## Proteins in the late anion-exchange fraction of human thoracic aortic aneurysm extracts (1 to 393 of 1181)

Guanidine extracts of aneurysmal human thoracic aorta were separated on diethylaminoethyl (DEAE) Sepharose, an anion exchanger that retains strongly negatively charged molecules such as proteoglycans carrying sulfated glycosaminoglycans. Material eluting later in the salt gradient formed the late peak, which was deglycosylated, digested with trypsin and analysed by label-free mass spectrometry.

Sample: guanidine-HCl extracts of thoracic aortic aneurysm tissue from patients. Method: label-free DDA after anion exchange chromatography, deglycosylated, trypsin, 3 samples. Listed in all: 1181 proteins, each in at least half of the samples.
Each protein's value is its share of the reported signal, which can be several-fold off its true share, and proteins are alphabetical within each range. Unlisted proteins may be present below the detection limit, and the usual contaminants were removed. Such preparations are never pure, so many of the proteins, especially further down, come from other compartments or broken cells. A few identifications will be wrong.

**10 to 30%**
BGN [P21810]: annotated in: secreted and extracellular space; FLNA [P21333]: annotated in: cytoplasm and cell cortex.

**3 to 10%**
ACTA2 [P62736]: annotated in: cytoplasm and cytoskeleton; HBB [P68871]; MFAP4 [P55083]: annotated in: secreted and extracellular space; VIM [P08670]: annotated in: cytoplasm and cytoskeleton.

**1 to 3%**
ACTB [P60709]: annotated in: cytoplasm and cytoskeleton; ACTN1 [P12814]: annotated in: cytoplasm and cytoskeleton; ACTN4 [O43707]: annotated in: nucleus and cytoplasm; ALB [P02768]: annotated in: secreted; CLU [P10909]: annotated in: secreted and cytoplasm; COL14A1 [Q05707]: annotated in: secreted and extracellular space; DCN [P07585]: annotated in: secreted and extracellular space; FMOD [Q06828]: annotated in: secreted and extracellular space; FN1 [P02751]: annotated in: secreted and extracellular space; HBA1 [P69905]; IGHG1 [P01857]: annotated in: secreted and cell membrane; LUM [P51884]: annotated in: secreted and extracellular space; MYL9 [P24844]: annotated in: cytoplasm and cytoskeleton; VCAN [P13611]: annotated in: secreted and extracellular space.

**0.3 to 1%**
APCS [P02743]: annotated in: secreted; C3 [P01024]: annotated in: secreted and cell surface; DPT [Q07507]: annotated in: secreted and extracellular space; EFEMP1 [Q12805]: annotated in: secreted and extracellular space; FBLN5 [Q9UBX5]: annotated in: secreted and extracellular space; GAPDH [P04406]: annotated in: cytoplasm and cytosol; HSPB1 [P04792]: annotated in: cytoplasm and nucleus; HSPG2 [P98160]: annotated in: secreted and extracellular space; IGKC [P01834]: annotated in: secreted and cell membrane; LTBP2 [Q14767]: annotated in: secreted and extracellular space; MFGE8 [Q08431]: annotated in: membrane and secreted; OGN [P20774]: annotated in: secreted and extracellular space; PRELP [P51888]: annotated in: secreted and extracellular space; TLN1 [Q9Y490]: annotated in: cell projection and ruffle membrane; TUBA1B [P68363]: annotated in: cytoplasm and cytoskeleton; TUBB4B [P68371]: annotated in: cytoplasm and cytoskeleton.

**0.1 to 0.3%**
A2M [P01023]: annotated in: secreted; ACTC1/ACTA1 [P68032]: annotated in: cytoplasm and cytoskeleton; ADH1B/ADH1A [P00325]: annotated in: cytoplasm; AEBP1 [Q8IUX7]: annotated in: secreted and cytoplasm; ANXA2/ANXA2P2 [P07355]: annotated in: secreted and extracellular space; ANXA5 [P08758]; ANXA6 [P08133]: annotated in: cytoplasm and melanosome; C4A [P0C0L4]: annotated in: secreted and synapse; CA1 [P00915]: annotated in: cytoplasm; CALD1 [Q05682]: annotated in: cytoplasm and cytoskeleton; CAVIN1 [Q6NZI2]: annotated in: membrane and caveola; CNN1 [P51911]; COL12A1 [Q99715]: annotated in: secreted and extracellular space; COL6A3 [P12111]: annotated in: secreted and extracellular space; CSRP1 [P21291]: annotated in: nucleus; EHD2 [Q9NZN4]: annotated in: cell membrane and membrane; ENO1 [P06733]: annotated in: cytoplasm and cell membrane; FBLN1 [P23142]: annotated in: secreted and extracellular space; FHL1 [Q13642]: annotated in: cytoplasm and nucleus; FLNC [Q14315]: annotated in: cytoplasm and membrane; GSN [P06396]: annotated in: cytoplasm and cytoskeleton; HAPLN1 [P10915]: annotated in: secreted and extracellular space; HP [P00738]: annotated in: secreted; HSP90AA1 [P07900]: annotated in: nucleus and cytoplasm; HSP90B1 [P14625]: annotated in: endoplasmic reticulum and sarcoplasmic reticulum lumen; HSPA1A/HSPA1B [P0DMV8]: annotated in: cytoplasm and nucleus; IGHA1 [P01876]: annotated in: secreted and cell membrane; IGLC3/IGLC2/IGLC6 [P0DOY3]: annotated in: secreted and cell membrane.
IQGAP1 [P46940]: annotated in: cell membrane and nucleus; LDHA [P00338]: annotated in: cytoplasm; LGALS3BP [Q08380]: annotated in: secreted and extracellular space; LTBP4 [Q8N2S1]: annotated in: secreted and extracellular space; MYH10 [P35580]: annotated in: cell projection and lamellipodium; MYH11 [P35749]: annotated in: melanosome; MYL6 [P60660]; MYLK [Q15746]: annotated in: cytoplasm and cell projection; PDLIM7 [Q9NR12]: annotated in: cytoplasm and cytoskeleton; PGK1 [P00558]: annotated in: cytoplasm and cytosol; PGM5 [Q15124]: annotated in: cell junction and adherens junction; PKM [P14618]: annotated in: cytoplasm and nucleus; PLS3 [P13797]: annotated in: cytoplasm; SERPINA1 [P01009]: annotated in: secreted and endoplasmic reticulum; SOD3 [P08294]: annotated in: secreted and extracellular space; SPTAN1 [Q13813]: annotated in: cytoplasm and cytoskeleton; TAGLN [Q01995]: annotated in: cytoplasm; TGM2 [P21980]: annotated in: cytoplasm and cytosol; TINAGL1 [Q9GZM7]: annotated in: secreted; TNS1 [Q9HBL0]: annotated in: cell surface and cell junction; TPM1 [P09493]: annotated in: cytoplasm and cytoskeleton; TPM3 [P06753]: annotated in: cytoplasm and cytoskeleton; VCL [P18206]: annotated in: cell membrane and cell junction; VCP [P55072]: annotated in: cytoplasm and cytosol; VTN [P04004]: annotated in: secreted and extracellular space; YWHAZ [P63104]: annotated in: cytoplasm and melanosome.

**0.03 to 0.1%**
ACAN [P16112]: annotated in: secreted and extracellular space; ADH5 [P11766]: annotated in: cytoplasm; ALDOA [P04075]: annotated in: cytoplasm and myofibril; AMBP [P02760]: annotated in: secreted and endoplasmic reticulum; ANXA1 [P04083]: annotated in: nucleus and cytoplasm; AOC3 [Q16853]: annotated in: cell membrane; APOE [P02649]: annotated in: secreted and extracellular space; ATP5F1A [P25705]: annotated in: mitochondrion and cell membrane; ATP5F1B [P06576]: annotated in: mitochondrion; C4BPA [P04003]: annotated in: secreted; CALR [P27797]: annotated in: endoplasmic reticulum and cytoplasm; CAP1 [Q01518]: annotated in: cell membrane; CAVIN3 [Q969G5]: annotated in: cytoplasm and membrane; CLTC [Q00610]: annotated in: cytoplasmic vesicle membrane and membrane; CNN3 [Q15417]; COL18A1 [P39060]: annotated in: secreted and extracellular space; COL6A1 [P12109]: annotated in: secreted and extracellular space; COL6A2 [P12110]: annotated in: secreted and extracellular space; CP [P00450]: annotated in: secreted; CPXM2 [Q8N436]: annotated in: secreted; CRIP2 [P52943]; CRYAB [P02511]: annotated in: cytoplasm and nucleus; CSRP2 [Q16527]: annotated in: nucleus; CTSD [P07339]: annotated in: lysosome and melanosome; DES [P17661]: annotated in: cytoplasm and myofibril; DPYSL2 [Q16555]: annotated in: cytoplasm and cytosol.
DPYSL3 [Q14195]: annotated in: cytoplasm and cell projection; DSTN [P60981]; EEF1A1/EEF1A1P5 [P68104]: annotated in: cytoplasm and nucleus; EMILIN1 [Q9Y6C2]: annotated in: secreted and extracellular space; FERMT2 [Q96AC1]: annotated in: cytoplasm and cell cortex; FGB [P02675]: annotated in: secreted; FGG [P02679]: annotated in: secreted; FNDC1 [Q4ZHG4]: annotated in: secreted; GDI1 [P31150]: annotated in: cytoplasm and Golgi; GSTP1 [P09211]: annotated in: cytoplasm and mitochondrion; H2BC13/H2BC9/H2BC15/… [Q99880]: annotated in: nucleus and chromosome; H4C1 [P62805]: annotated in: nucleus and chromosome; HBD [P02042]; HSP90AB1/HSP90AB3P [P08238]: annotated in: cytoplasm and melanosome; HSPA5 [P11021]: annotated in: endoplasmic reticulum and melanosome; HSPA8 [P11142]: annotated in: cytoplasm and melanosome; HTRA1 [Q92743]: annotated in: cell membrane and secreted; IGHG2 [P01859]: annotated in: secreted and cell membrane; IGHG3 [P01860]: annotated in: secreted and cell membrane; IGHG4 [P01861]: annotated in: secreted and cell membrane; IGKV3-20 [P01619]: annotated in: secreted and cell membrane; ITGB1 [P05556]: annotated in: cell membrane and cell projection; LASP1 [Q14847]: annotated in: cytoplasm and cell cortex; LDHB [P07195]: annotated in: cytoplasm and mitochondrion; LGALS1 [P09382]: annotated in: secreted and extracellular space; LMCD1 [Q9NZU5]: annotated in: cytoplasm and nucleus.
LMNA [P02545]: annotated in: nucleus and nucleoplasm; LPP [Q93052]: annotated in: nucleus and cytoplasm; LRP1 [Q07954]: annotated in: cell membrane and membrane; LTBP1 [Q14766]: annotated in: secreted and extracellular space; MAP1B [P46821]: annotated in: cytoplasm and cytoskeleton; MSN [P26038]: annotated in: cell membrane and cytoplasm; MYH9 [P35579]: annotated in: cytoplasm and cytoskeleton; MYL12A [P19105]; P4HB [P07237]: annotated in: endoplasmic reticulum and melanosome; PALLD [Q8WX93]: annotated in: cytoplasm and cytoskeleton; PFN1 [P07737]: annotated in: cytoplasm and cytoskeleton; PGAM1/PGAM4 [P18669]; PPIA [P62937]: annotated in: cytoplasm and secreted; PRDX2 [P32119]: annotated in: cytoplasm; RNH1 [P13489]: annotated in: cytoplasm and nucleus; SERPINA3 [P01011]: annotated in: secreted; SPARCL1 [Q14515]: annotated in: secreted and extracellular space; SPTA1 [P02549]: annotated in: cytoplasm and cytoskeleton; SPTB [P11277]: annotated in: cytoplasm and cytoskeleton; SPTBN1 [Q01082]: annotated in: cytoplasm and cytoskeleton; TAGLN2 [P37802]; TF [P02787]: annotated in: secreted; TGFB1I1 [O43294]: annotated in: cell junction and focal adhesion; TNXB [P22105]: annotated in: secreted and extracellular space; TPI1 [P60174]: annotated in: cytoplasm; TUBB [P07437]: annotated in: cytoplasm and cytoskeleton.
TUBB8 [Q3ZCM7]: annotated in: cytoplasm and cytoskeleton; UBA1 [P22314]: annotated in: cytoplasm and mitochondrion; UBC/UBB/RPS27A/… [P0CG48]: annotated in: cytoplasm and nucleus; WDR1 [O75083]: annotated in: cytoplasm and cytoskeleton.

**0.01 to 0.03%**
ABI3BP [Q7Z7G0]: annotated in: secreted; ACTG1 [P63261]: annotated in: cytoplasm and cytoskeleton; ACTG2 [P63267]: annotated in: cytoplasm and cytoskeleton; ACTR2 [P61160]: annotated in: cytoplasm and cytoskeleton; ACTR3 [P61158]: annotated in: cytoplasm and cytoskeleton; AHNAK [Q09666]: annotated in: nucleus; AKR1C2 [P52895]: annotated in: cytoplasm and cytosol; ALDH1B1 [P30837]: annotated in: mitochondrion; ALDOC [P09972]; ANXA11 [P50995]: annotated in: cytoplasm and melanosome; ANXA3 [P12429]; ANXA4 [P09525]: annotated in: zymogen granule membrane; AP2B1 [P63010]: annotated in: cell membrane and membrane; APOA1 [P02647]: annotated in: secreted; APOA4 [P06727]: annotated in: secreted; APP [P05067]: annotated in: cell membrane and membrane; ARHGAP1 [Q07960]: annotated in: cytoplasm.
ARHGDIA [P52565]: annotated in: cytoplasm; ARPC1B [O15143]: annotated in: cytoplasm and cytoskeleton; ARPC2 [O15144]: annotated in: cytoplasm and cytoskeleton; ARPC4 [P59998]: annotated in: cytoplasm and cytoskeleton; BLVRB [P30043]: annotated in: cytoplasm; C5 [P01031]: annotated in: secreted and target cell membrane; C9 [P02748]: annotated in: secreted and target cell membrane; CA2 [P00918]: annotated in: cytoplasm and cell membrane; CAND1 [Q86VP6]: annotated in: cytoplasm and nucleus; CANX [P27824]: annotated in: endoplasmic reticulum and mitochondrion; CAPN2 [P17655]: annotated in: cytoplasm and cell membrane; CAPZA2 [P47755]; CAPZB [P47756]: annotated in: cytoplasm and cytoskeleton; CAT [P04040]: annotated in: peroxisome; CAV1 [Q03135]: annotated in: Golgi and cell membrane; CBR1 [P16152]: annotated in: cytoplasm; CCT8 [P50990]: annotated in: cytoplasm and cytoskeleton.
CD109 [Q6YHK3]: annotated in: cell membrane; CD44 [P16070]: annotated in: cell membrane and cell projection; CDH13 [P55290]: annotated in: cell membrane and cytoplasm; CFL1 [P23528]: annotated in: nucleus and cytoplasm; CLIC1 [O00299]: annotated in: nucleus and cytoplasm; CLIC4 [Q9Y696]: annotated in: cytoplasm and cytoskeleton; COL15A1 [P39059]: annotated in: secreted and extracellular space; COL8A1 [P27658]: annotated in: secreted and extracellular space; COMP [P49747]: annotated in: secreted and extracellular space; CSPG4 [Q6UVK1]: annotated in: cell membrane and apical cell membrane; CTTN [Q14247]: annotated in: cytoplasm and cytoskeleton; CYB5R3 [P00387]: annotated in: endoplasmic reticulum and mitochondrion; DBN1 [Q16643]: annotated in: cytoplasm and cell projection; DCTN1 [Q14203]: annotated in: cytoplasm and cytoskeleton; DCTN2 [Q13561]: annotated in: cytoplasm and cytoskeleton; DEFA1/DEFA3 [P59665]: annotated in: secreted; DMD [P11532]: annotated in: cell membrane and sarcolemma.
EEF1D [P29692]: annotated in: nucleus; EEF2 [P13639]: annotated in: cytoplasm and nucleus; EFEMP2 [O95967]: annotated in: secreted and extracellular space; EHD4 [Q9H223]: annotated in: early endosome membrane and recycling endosome membrane; ENO2 [P09104]: annotated in: cytoplasm and cell membrane; ESD [P10768]: annotated in: cytoplasm and cytoplasmic vesicle; EVI5L [Q96CN4]; F13A1 [P00488]: annotated in: cytoplasm and secreted; F2 [P00734]: annotated in: secreted and extracellular space; FBLIM1 [Q8WUP2]: annotated in: cell junction and focal adhesion; FBLN2 [P98095]: annotated in: secreted and extracellular space; FBN1 [P35555]: annotated in: secreted and extracellular space; FGA [P02671]: annotated in: secreted; FLNB [O75369]: annotated in: cytoplasm and cell cortex; GDI2 [P50395]: annotated in: cytoplasm and membrane; GNB2 [P62879]: annotated in: cytoplasm and perinuclear region; GPC1 [P35052]: annotated in: cell membrane and endosome.
GPI [P06744]: annotated in: cytoplasm and secreted; GPX3 [P22352]: annotated in: secreted; HABP2 [Q14520]: annotated in: secreted; HAPLN3 [Q96S86]: annotated in: secreted and extracellular space; HMGB1 [P09429]: annotated in: nucleus and chromosome; HNRNPC/HNRNPCL1/HNRNPCL3/… [P07910]: annotated in: nucleus; HNRNPK [P61978]: annotated in: cytoplasm and nucleus; HPX [P02790]: annotated in: secreted; HSPA4 [P34932]: annotated in: cytoplasm; IGFBP7 [Q16270]: annotated in: secreted; IGHM [P01871]: annotated in: secreted and cell membrane; IGHV3-74 [A0A0B4J1X5]: annotated in: secreted and cell membrane; IGKV1-27/IGKV1-8/IGKV1-9/… [A0A075B6S5]: annotated in: secreted and cell membrane; ILK [Q13418]: annotated in: cell junction and focal adhesion; ITGA1 [P56199]: annotated in: membrane; ITGA7 [Q13683]: annotated in: membrane; ITGA8 [P53708]: annotated in: membrane and cell membrane.
ITGAV [P06756]: annotated in: cell membrane and cell junction; ITIH1 [P19827]: annotated in: secreted; ITIH2 [P19823]: annotated in: secreted; ITIH4 [Q14624]: annotated in: secreted; KPNB1 [Q14974]: annotated in: cytoplasm and nucleus; LAMA5 [O15230]: annotated in: secreted and extracellular space; LIMS2 [Q7Z4I7]: annotated in: nucleus and cell junction; LMOD1 [P29536]: annotated in: cytoplasm and myofibril; MAMDC2 [Q7Z304]: annotated in: secreted and extracellular space; MCAM [P43121]: annotated in: membrane; MEGF6 [O75095]: annotated in: secreted; MRTFB [Q9ULH7]: annotated in: nucleus; NEXN [Q0ZGT2]: annotated in: cytoplasm and cytoskeleton; NIBAN1 [Q9BZQ8]: annotated in: cytoplasm and membrane; NID1 [P14543]: annotated in: secreted and extracellular space; NID2 [Q14112]: annotated in: secreted and extracellular space; NPM1 [P06748]: annotated in: nucleus and nucleolus.
OMD [Q99983]: annotated in: secreted and extracellular space; PACSIN2 [Q9UNF0]: annotated in: cytoplasm and cytoskeleton; PARVA [Q9NVD7]: annotated in: cell junction and focal adhesion; PDIA3 [P30101]: annotated in: endoplasmic reticulum and melanosome; PDIA6 [Q15084]: annotated in: endoplasmic reticulum and cell membrane; PDLIM3 [Q53GG5]: annotated in: cytoplasm and myofibril; PDLIM5 [Q96HC4]: annotated in: postsynaptic density and presynapse; PGLYRP2 [Q96PD5]: annotated in: secreted and membrane; PGM1 [P36871]: annotated in: cytoplasm; PLEC [Q15149]: annotated in: cytoplasm and cytoskeleton; PLG [P00747]: annotated in: secreted; PLTP [P55058]: annotated in: secreted and nucleus; POSTN [Q15063]: annotated in: Golgi and secreted; PPP2R1A [P30153]: annotated in: cytoplasm and nucleus; PRDX1 [Q06830]: annotated in: cytoplasm and melanosome; PRDX6 [P30041]: annotated in: cytoplasm and lysosome; PRKAR2A [P13861]: annotated in: cytoplasm and cell membrane.
PRKCSH [P14314]: annotated in: endoplasmic reticulum; PRKG1 [Q13976]: annotated in: cytoplasm; PYGB [P11216]; RAP1A [P62834]: annotated in: cell membrane and cytoplasm; RHOC [P08134]: annotated in: cell membrane and cleavage furrow; RPS3 [P23396]: annotated in: cytoplasm and nucleus; RRAS [P10301]: annotated in: cell membrane; RSU1 [Q15404]; RTN4 [Q9NQC3]: annotated in: endoplasmic reticulum and cell membrane; S100A4 [P26447]: annotated in: secreted and nucleus; SELENBP1 [Q13228]: annotated in: nucleus and cytoplasm; SEPTIN2 [Q15019]: annotated in: cytoplasm and cytoskeleton; SEPTIN7 [Q16181]: annotated in: cytoplasm and chromosome; SERPINC1 [P01008]: annotated in: secreted and extracellular space; SERPINF1 [P36955]: annotated in: secreted and melanosome; SERPING1 [P05155]: annotated in: secreted; SFRP1 [Q8N474]: annotated in: secreted.
SORBS1 [Q9BX66]: annotated in: cell junction and adherens junction; SPARC [P09486]: annotated in: secreted and extracellular space; SRPX2 [O60687]: annotated in: secreted and cytoplasm; SYNPO [Q8N3V7]: annotated in: cytoplasm and cytoskeleton; SYNPO2 [Q9UMS6]: annotated in: nucleus and cytoplasm; TGFBI [Q15582]: annotated in: secreted and extracellular space; THBS1 [P07996]: annotated in: secreted and cell surface; TKT [P29401]; TLN2 [Q9Y4G6]: annotated in: cytoplasm and cell junction; TNC [P24821]: annotated in: secreted and extracellular space; TPM4 [P67936]: annotated in: cytoplasm and cytoskeleton; TTR [P02766]: annotated in: secreted and cytoplasm; TUBA1A/TUBA3D/TUBA3C/… [Q71U36]: annotated in: cytoplasm and cytoskeleton; UTRN [P46939]: annotated in: postsynaptic cell membrane and cytoplasm; VAT1 [Q99536]: annotated in: cytoplasm and mitochondrion; VPS35 [Q96QK1]: annotated in: cytoplasm and membrane; YWHAB [P31946]: annotated in: cytoplasm and melanosome.
YWHAE [P62258]: annotated in: nucleus and cytoplasm; YWHAG [P61981]: annotated in: cytoplasm and cytosol; YWHAH [Q04917]; YWHAQ [P27348]: annotated in: cytoplasm; ZYX [Q15942]: annotated in: cytoplasm and cytoskeleton.

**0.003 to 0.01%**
ADH1C [P00326]: annotated in: cytoplasm; AKR1A1 [P14550]: annotated in: cytoplasm and cytosol; ALDH1A1 [P00352]: annotated in: cytoplasm and cytosol; ALDH2 [P05091]: annotated in: mitochondrion; ARF1/ARF3 [P84077]: annotated in: Golgi and synapse; ASPN [Q9BXN1]: annotated in: secreted and extracellular space; BCAM [P50895]: annotated in: cell membrane; C1R [P00736]: annotated in: secreted and cell surface; CALU [O43852]: annotated in: endoplasmic reticulum and Golgi.
CCT2 [P78371]: annotated in: cytoplasm; CD34 [P28906]: annotated in: membrane; CFB [P00751]: annotated in: secreted and cell surface; CFH [P08603]: annotated in: secreted; CORO1C [Q9ULV4]: annotated in: cell membrane and cell projection; CPNE3 [O75131]: annotated in: nucleus and cytoplasm; CTSZ [Q9UBR2]: annotated in: lysosome; DAG1 [Q14118]: annotated in: secreted and extracellular space; EEF1G [P26641].
GNAI2 [P04899]: annotated in: cytoplasm and cytoskeleton; H2AC18/H2AC11/H2AC14/… [Q6FI13]: annotated in: nucleus and chromosome; HRG [P04196]: annotated in: secreted; HSPB6 [O14558]: annotated in: cytoplasm and nucleus; HYOU1 [Q9Y4L1]: annotated in: endoplasmic reticulum; IGHV3-21/IGHV3-11 [A0A0B4J1V1]: annotated in: secreted and cell membrane; IGKV1-5 [P01602]: annotated in: secreted and cell membrane; IGKV2-28/IGKV2D-28/IGKV2D-40/… [A0A075B6P5]: annotated in: secreted and cell membrane; IGKV3-15/IGKV3D-15 [P01624]: annotated in: secreted and cell membrane.
ILF2 [Q12905]: annotated in: nucleus and nucleolus; KANK2 [Q63ZY3]: annotated in: cytoplasm and mitochondrion; LAMB2 [P55268]: annotated in: secreted and extracellular space; LMNB2 [Q03252]: annotated in: nucleus; MAOB [P27338]: annotated in: mitochondrion; MAPRE1 [Q15691]: annotated in: cytoplasm and cytoskeleton; MATN2 [O00339]: annotated in: secreted; MDH1 [P40925]: annotated in: cytoplasm and cytosol; MMP2 [P08253]: annotated in: secreted and extracellular space.
MVP [Q14764]: annotated in: cytoplasm and nucleus; MYO1C [O00159]: annotated in: cytoplasm and nucleus; NAP1L4 [Q99733]: annotated in: nucleus and cytoplasm; NCL [P19338]: annotated in: nucleus and nucleolus; NME2/NME2P1 [P22392]: annotated in: cytoplasm and cell projection; PCYOX1 [Q9UHG3]: annotated in: lysosome; PDIA4 [P13667]: annotated in: endoplasmic reticulum and melanosome; PDLIM1 [O00151]: annotated in: cytoplasm and cytoskeleton; PFKP [Q01813]: annotated in: cytoplasm.
PLXDC2 [Q6UX71]: annotated in: membrane; PPIB [P23284]: annotated in: virion and endoplasmic reticulum; PPP1CB/PPP1CA/PPP1CC [P62140]: annotated in: cytoplasm and nucleus; PURA [Q00577]: annotated in: nucleus; RAC1 [P63000]: annotated in: cell membrane and melanosome; RAN [P62826]: annotated in: nucleus and cytoplasm; RPLP0/RPLP0P6 [P05388]: annotated in: nucleus and cytoplasm; RPSA/RPSA2 [P08865]: annotated in: cell membrane and cytoplasm; SERPINB6 [P35237]: annotated in: cytoplasm.
SERPIND1 [P05546]; SERPINH1 [P50454]: annotated in: endoplasmic reticulum; SORBS2 [O94875]: annotated in: cytoplasm and perinuclear region; ST13/ST13P5/ST13P4 [P50502]: annotated in: cytoplasm; TES [Q9UGI8]: annotated in: cytoplasm and cell junction; TPM2 [P07951]: annotated in: cytoplasm and cytoskeleton; TUBA4A [P68366]: annotated in: cytoplasm and cytoskeleton; TXNRD1 [Q16881]: annotated in: cytoplasm and nucleus; USP5 [P45974]: annotated in: cytoplasm and stress granule.

Biglycan is the most abundant protein in this fraction, and the small leucine-rich proteoglycans lumican, decorin, fibromodulin, mimecan and prolargin also rank high, along with versican and perlecan. Cytoskeletal and blood proteins remain prominent, so this is an enriched rather than purified proteoglycan fraction.